== Clostridioides difficile V-type ATP synthase subunit E (atpE) [Q184F0] ==

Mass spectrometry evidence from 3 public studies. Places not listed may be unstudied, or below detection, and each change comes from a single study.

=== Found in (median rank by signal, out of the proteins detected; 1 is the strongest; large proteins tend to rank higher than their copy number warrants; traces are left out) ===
* spores: rank 410 of 1100 (1 study)
* cultured cells: rank 940 of 1700 (2 studies, 870 to 1000)

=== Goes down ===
* co-culture with Agathobacter rectalis vs mono-culture — Clostridioides difficile 630 grown anaerobically in mGAM medium — 3.7× (n=4)